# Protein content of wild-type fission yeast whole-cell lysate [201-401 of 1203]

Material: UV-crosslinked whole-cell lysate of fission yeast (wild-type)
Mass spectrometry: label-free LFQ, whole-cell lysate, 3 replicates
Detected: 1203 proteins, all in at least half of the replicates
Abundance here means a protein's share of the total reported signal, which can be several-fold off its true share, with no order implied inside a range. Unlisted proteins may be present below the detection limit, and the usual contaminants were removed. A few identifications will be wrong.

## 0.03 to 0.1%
gene	name
act2	Actin-related protein 3
ade1	Bifunctional purine biosynthetic protein ADE1
ade3	Phosphoribosylformylglycinamidine synthase
ade7	Phosphoribosylaminoimidazole-succinocarboxamide synthase
ado1	Adenosine kinase
ala1	Alanine--tRNA ligase
anc1	ADP,ATP carrier protein
ape1	Aminopeptidase 1
arg11	Protein arg11, mitochondrial
argx	Probable argininosuccinate lyase
aro1	Pentafunctional AROM polypeptide
aru1	Arginase
atp7	ATP synthase subunit d, mitochondrial
bfr1	Brefeldin A resistance protein
btf3	Nascent polypeptide-associated complex subunit beta
cam1	Calmodulin
cap1	Adenylyl cyclase-associated protein
cbc1	Nuclear cap-binding protein subunit 1
cct1	T-complex protein 1 subunit alpha
cct4	T-complex protein 1 subunit delta
cct7	Probable T-complex protein 1 subunit eta
cdb4	Curved DNA-binding protein
cdc3	Profilin
cdc73	Cell division control protein 73
cdc8	Tropomyosin
cit1	Probable citrate synthase, mitochondrial
clc1	Clathrin light chain
cpy1	Carboxypeptidase Y
crn1	Coronin-like protein crn1
cut6	Acetyl-CoA carboxylase
cyc1	Cytochrome c
cys11	Cysteine synthase 1
cys2	Serine O-succinyltransferase
dak1	Dihydroxyacetone kinase 1
ded1	ATP-dependent RNA helicase ded1
dfr1	Dihydrofolate reductase
dug1	Cys-Gly metallodipeptidase dug1
eif3m	Eukaryotic translation initiation factor 3 subunit M
erg1	Squalene epoxidase erg1
erg5	C-22 sterol desaturase ERG5
erg6	Sterol 24-C-methyltransferase erg6
erg9	Squalene synthase
fkh1	Peptidyl-prolyl cis-trans isomerase
fma2	Methionine aminopeptidase 2
fmo1	Thiol-specific monooxygenase
fps1	Farnesyl pyrophosphate synthase
frs1	Phenylalanine--tRNA ligase beta subunit
frs2	Phenylalanine--tRNA ligase alpha subunit
fyu1	Probable UTP--glucose-1-phosphate uridylyltransferase
gcv3	Putative glycine cleavage system H protein, mitochondrial
glo1	Lactoylglutathione lyase
glt1	Glutamate synthase [NADH]
gpd3	Glyceraldehyde-3-phosphate dehydrogenase 2
gpx1	Glutathione peroxidase-like peroxiredoxin gpx1
grs1	Putative glycine--tRNA ligase
grx1	Glutaredoxin-1
gst2	Glutathione S-transferase 2
gua2	GMP synthase [glutamine-hydrolyzing]
gus1	Probable glutamate--tRNA ligase, cytoplasmic
hhf1	Histone H4
hht1/hht3	Histone H3.1/H3.2
his1	ATP phosphoribosyltransferase
his2	Histidinol dehydrogenase
hob3	Protein hob3
hsp104	Heat shock protein 104
int6	Eukaryotic translation initiation factor 3 subunit E
kap123	Probable importin subunit beta-4
leu2	3-isopropylmalate dehydratase
leu3	2-isopropylmalate synthase
lys1	L-2-aminoadipate reductase
lys12	Homoisocitrate dehydrogenase
lys2	Homoaconitase, mitochondrial
mas5	Mitochondrial protein import protein mas5
mbf1	Multiprotein-bridging factor 1
MDH1	Malate dehydrogenase, mitochondrial
met14	Adenylyl-sulfate kinase
moe1	Eukaryotic translation initiation factor 3 subunit D
mpg1	Mannose-1-phosphate guanyltransferase
mrs1	Probable arginine--tRNA ligase, cytoplasmic
mvd1	Diphosphomevalonate decarboxylase
nda2	Tubulin alpha-1 chain
nda3	Tubulin beta chain
ndk1	Nucleoside diphosphate kinase
nhp6	Non-histone chromosomal protein 6
nip1	Eukaryotic translation initiation factor 3 subunit C
obr1	P25 protein
pcs60	Oxalate--CoA ligase
pdb1	Pyruvate dehydrogenase E1 component subunit beta, mitochondrial
pgr1	Glutathione reductase
pho2	4-nitrophenylphosphatase
plr1	Pyridoxal reductase
por1	Non-selective voltage-gated ion channel
pre6	Probable proteasome subunit alpha type-4
prs1	Putative proline--tRNA ligase C19C7.06
ptc3	Protein phosphatase 2C homolog 3
ptr3	Ubiquitin-activating enzyme E1 1
qcr1	Probable mitochondrial-processing peptidase subunit beta
qcr2	Cytochrome b-c1 complex subunit 2, mitochondrial
qcr6	Cytochrome b-c1 complex subunit 6
rar1	Probable methionine--tRNA ligase, cytoplasmic
rho1	GTP-binding protein rho1
rpl101	Large ribosomal subunit protein uL1B
rpl1202/rpl1201	Large ribosomal subunit protein uL11B
rpl1702	Large ribosomal subunit protein uL22B
rpl1802	Large ribosomal subunit protein eL18B
rpl2302/rpl2301	Large ribosomal subunit protein uL14B
rpl3001	Large ribosomal subunit protein eL30A
rpl31	Large ribosomal subunit protein eL31
rpl3402/rpl3401	Large ribosomal subunit protein eL34B
rpl35b	Large ribosomal subunit protein eL33A
rpl401	Large ribosomal subunit protein uL4B
rpl702	Large ribosomal subunit protein uL30B
rpl901	Large ribosomal subunit protein uL6A
rpn1	26S proteasome regulatory subunit rpn1
rpn502/rpn501	26S proteasome regulatory subunit rpn502
rpp203	Large ribosomal subunit protein P2C
rps1002	Small ribosomal subunit protein eS10B
rps101	Small ribosomal subunit protein eS1A
rps1701	Small ribosomal subunit protein eS17A
rps2302/rps23	Small ribosomal subunit protein uS12B
rps2402	Small ribosomal subunit protein eS24B
rps27	Small ribosomal subunit protein eS27
rps29	Small ribosomal subunit protein uS14
rpt1	26S proteasome regulatory subunit 7 homolog
rtn1	Reticulon-like protein 1
sap1	Switch-activating protein 1
sar1	Small COPII coat GTPase sar1
sbp1	Ran-specific GTPase-activating protein 1
sce3	Probable RNA-binding protein sce3
scs2	Vesicle-associated membrane protein-associated protein scs2
sec13	Protein transport protein sec13
sec31	Protein transport protein sec31
sgt2	Small glutamine-rich tetratricopeptide repeat-containing protein 2
SPAC11D3.14c	Uncharacterized protein C11D3.14c
SPAC12G12.07c	Uncharacterized protein C12G12.07c
SPAC1399.04c	Uracil phosphoribosyltransferase 2
SPAC13A11.05	Putative aminopeptidase C13A11.05
SPAC17H9.14c	Protein disulfide-isomerase C17H9.14c
SPAC19G12.09	NAD/NADP-dependent indole-3-acetaldehyde reductase
SPAC24C9.08	Uncharacterized carboxypeptidase C24C9.08
SPAC24H6.10c	Putative phospho-2-dehydro-3-deoxyheptonate aldolase
SPAC26A3.11	Hydrolase C26A3.11
SPAC26H5.09c	Uncharacterized oxidoreductase C26H5.09c
SPAC27E2.03c	Obg-like ATPase 1
SPAC30C2.04	tRNA-aminoacylation cofactor arc1
SPAC31G5.05c	Ribulose-phosphate 3-epimerase
SPAC3A11.07	Probable NADH-ubiquinone oxidoreductase C3A11.07, mitochondrial
SPAC458.02c	Uncharacterized protein C458.02c
SPAC57A7.12	Heat shock protein 70 homolog C57A7.12
SPAC5H10.01	Putative hydro-lyase C5H10.01
SPAC5H10.03	Probable phosphatase SPAC5H10.03
SPAC6G10.04c	Probable proteasome subunit alpha type-6
SPAC6G10.09	Probable mannosyl-oligosaccharide glucosidase
SPAC8C9.04	Meiotically up-regulated protein C8C9.04
SPBC1539.06	Putative acyl-CoA-binding protein
SPBC16A3.02c	Zinc-type alcohol dehydrogenase-like protein C16A3.02c
SPBC215.11c	Uncharacterized oxidoreductase C215.11c
SPBC21B10.08c	Uncharacterized protein C21B10.08c
SPBC30D10.05c	Uncharacterized oxidoreductase C30D10.05c
SPBC32F12.10	Phosphoglucomutase
SPBC725.01	Aspartate aminotransferase, mitochondrial
SPBC8E4.04	Uncharacterized oxidoreductase C8E4.04
SPBP8B7.05c	Carbonic anhydrase
SPCC1183.02	Putative glutathione S-transferase C1183.02
SPCC1223.14	Chorismate synthase
SPCC1620.06c	Ribose-phosphate pyrophosphokinase 2
SPCC16C4.10	Probable 6-phosphogluconolactonase
SPCC191.02c	Probable acetyl-coenzyme A synthetase
SPCC23B6.01c	Oxysterol-binding protein homolog C23B6.01c
SPCC23B6.04c	CRAL-TRIO domain-containing protein C23B6.04c
SPCC364.06	Putative nucleosome assembly protein C364.06
SPCC584.01c	Probable sulfite reductase [NADPH] flavoprotein component
SPCC965.06	Putative voltage-gated potassium channel subunit beta
spo15	Sporulation-specific protein 15
srp2	Pre-mRNA-splicing factor srp2
sry1	Serine racemase
suc22	Ribonucleoside-diphosphate reductase small chain
sup45	Eukaryotic peptide chain release factor subunit 1
tcg1	Single-stranded TG1-3 DNA-binding protein
ths1	Threonine--tRNA ligase, cytoplasmic
tif211	Eukaryotic translation initiation factor 2 subunit alpha
tif212	Probable eukaryotic translation initiation factor 2 subunit beta
tif213	Eukaryotic translation initiation factor 2 subunit gamma
tif32	Eukaryotic translation initiation factor 3 subunit A
tif471	Eukaryotic translation initiation factor 4 gamma
tif51b	Eukaryotic translation initiation factor 5A-2
tol1	3'(2'),5'-bisphosphate nucleotidase
trp2	Tryptophan synthase
trr1	Thioredoxin reductase
tys1	Tyrosine--tRNA ligase, cytoplasmic
uap56	ATP-dependent RNA helicase uap56
ubp15	Ubiquitin carboxyl-terminal hydrolase 15
vgl1	Vigilin 1
vma1	V-type proton ATPase catalytic subunit A
vma2	V-type proton ATPase subunit B
vma4	V-type proton ATPase subunit E
wis2	40 kDa peptidyl-prolyl cis-trans isomerase
wos2	Protein wos2
ypt1	GTP-binding protein ypt1
zrt1	Zinc-regulated transporter 1
zuo1	Zuotin